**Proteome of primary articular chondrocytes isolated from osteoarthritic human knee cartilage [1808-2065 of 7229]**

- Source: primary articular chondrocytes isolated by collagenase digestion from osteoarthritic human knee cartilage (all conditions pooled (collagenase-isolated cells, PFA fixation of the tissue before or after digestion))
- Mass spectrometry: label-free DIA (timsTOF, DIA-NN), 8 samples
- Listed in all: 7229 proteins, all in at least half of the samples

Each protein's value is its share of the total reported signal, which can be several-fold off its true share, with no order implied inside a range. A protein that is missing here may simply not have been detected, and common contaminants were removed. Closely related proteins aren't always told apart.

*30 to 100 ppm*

- AARSD1
- ABCD3
- ABCF1
- ABHD10
- ACADS
- ACP2
- ACYP2
- ADAR
- ADI1
- ADPGK
- ADRM1
- AGO1
- AGPAT4
- AHSA1
- AIFM1
- ALDH1L1
- ALG10
- ALG2
- AP3D1
- ARHGAP17
- ARMC1
- ASNS
- ATXN10
- BAG3
- BCKDHA
- BIN1
- CA5B
- CBFB
- CD55
- CDC5L
- CDH13
- CDKN2C
- CES1
- CFAP20
- CHMP2A
- CHMP3
- CHMP4A
- CHMP5
- CHST14
- CISD1
- CLPTM1
- CNOT1
- COG1
- COL3A1
- COL9A3
- COMMD2
- COQ5
- CPSF6
- CRAT
- CSDE1
- CSGALNACT1
- CSNK1A1
- CSNK1G3
- CTNND1
- CTSC
- CTSL
- DAB2
- DCPS
- DCTN3
- DDX23
- DDX42
- DHCR7
- DHRS4
- DLD
- DNAJA2
- DNAJB2
- DNAJC10
- DNAJC13
- DNASE1L1
- DRG2
- DYNC1LI1
- EIF2A
- EIF2B1
- EIF2B5
- ELP1
- EMC1
- EMILIN3
- ENDOD1
- EPM2AIP1
- EPS15
- EPS15L1
- EXOC7
- FAT1
- FIP1L1
- FKBP15
- FKBP5
- GABARAPL2
- GALT
- GCHFR
- GCLM
- GDF10
- GFPT2
- GGCT
- GLRX3
- GOLGB1
- GOSR1
- GPX3
- GREM1
- GRPEL1
- GUK1
- HIGD1A
- HS2ST1
- HSPB8
- IQSEC1
- ISOC2
- IST1
- ITGA1
- ITSN1
- KIFBP
- LAMTOR5
- LARP1
- LPAR1
- LSM1
- MACROD1
- MAN1A1
- MAP2K6
- MAPRE3
- MATN3
- MIA
- MIA3
- MPC2
- MPRIP
- MRC2
- MRPS31
- MYBBP1A
- MYO1B
- NAA15
- NAPRT
- NCK2
- NDUFA9
- NDUFS1
- NDUFS3
- NGEF
- NPC1
- NUDCD2
- NUDT16
- NUDT3
- NUDT4
- NUP133
- NUP54
- NUP98
- ODR4
- OPA1
- ORMDL3
- OSBP
- OSBPL8
- OSGEP
- OXCT1
- PACS1
- PCBD1
- PCBD2
- PCNP
- PCNT
- PDK3
- PDLIM3
- PDXP
- PFAS
- PGM2L1
- PHYKPL
- PIK3C2A
- PIP4K2C
- PIR
- PITHD1
- PITRM1
- PNN
- POLDIP3
- POLR2H
- POP1
- PPFIBP1
- PPFIBP2
- PPIL3
- PPM1G
- PPP2CA
- PPP2R5D
- PPP4C
- PRKAG1
- PRMT1
- PTK2
- PTPN23
- PYCR1
- QKI
- QSOX2
- RAB8B
- RABL3
- RAF1
- RALB
- RDH14
- RIC8A
- RNF7
- RSRC2
- RUFY1
- RWDD1
- RWDD4
- SAMM50
- SCAMP4
- SEC14L2
- SEC24B
- SF3A2
- SF3B6
- SGCD
- SHFL
- SLC25A4
- SLC35E1
- SLC3A2
- SMAD3
- SMARCA5
- SNRNP40
- SNX12
- SORBS2
- SOX5
- SRC
- SRP54
- SSRP1
- STIM1
- STK3
- STX18
- SUGT1
- SUPT16H
- SYNJ2BP
- TBC1D15
- TBL1XR1
- TENT5A
- TMED1
- TMX3
- TOM1L2
- TOMM34
- TOMM70
- TP53BP1
- TPRKB
- TRMT112
- TSPO
- TUBGCP2
- UAP1L1
- UBE2H
- UBE2K
- UBE2Z
- UBQLN2
- UBXN4
- UBXN6
- UFSP2
- UQCR10
- UQCRH
- USP8
- VPS26B
- VPS26C
- WASH3P/WASH2P
- WASHC3
- WBP2
- WDR11
- WNK1
- XPO7
- XPOT
- XRN2
- YBX1
- YIPF6
- ZBTB20
- ZKSCAN8
- ZYX